DOCK2 (Dedicator of cytokinesis 2), Gallus gallus

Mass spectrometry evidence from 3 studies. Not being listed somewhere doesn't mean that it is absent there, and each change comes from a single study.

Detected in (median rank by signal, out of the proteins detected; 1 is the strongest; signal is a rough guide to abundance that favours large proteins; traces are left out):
bursa of Fabricius (Gallus gallus with Reticuloendotheliosis virus): rank 110 of 5600 (1 study)
DT40 cells: rank 560 of 5100 (2 studies, 320 to 790)

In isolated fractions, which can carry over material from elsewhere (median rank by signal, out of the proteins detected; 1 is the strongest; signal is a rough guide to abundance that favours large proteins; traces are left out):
DT40 cells, chromatin: rank 970 of 4200 (1 study)